Caenorhabditis elegans ipmk-1 – Kinase

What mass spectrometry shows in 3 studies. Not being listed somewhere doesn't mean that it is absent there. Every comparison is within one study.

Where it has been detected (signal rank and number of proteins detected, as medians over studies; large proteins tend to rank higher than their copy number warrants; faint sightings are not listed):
* young adult: #1800 of 4900 (1 study)

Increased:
* day 6 vs day 0, wild type [insoluble protein aggregates from Caenorhabditis elegans]: 2.3x (n=3)
* added Sip1 vs no added chaperone [insoluble fraction of lysate from non-synchronized hsp-17 deletion Caenorhabditis elegans heated at 37 °C]: 3x (n=4)

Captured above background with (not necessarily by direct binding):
* Sip1 pull-down vs pre-immune serum control, at 37 °C [antiserum co-immunoprecipitations from lysate of mixed-stage Caenorhabditis elegans worms]: quantified only in Sip1 37 °C (n=3)
* Hsp16.2 pull-down vs pre-immune serum control, at 37 °C [antiserum co-immunoprecipitations from lysate of mixed-stage Caenorhabditis elegans worms]: quantified only in Hsp16.2 37 °C (n=3)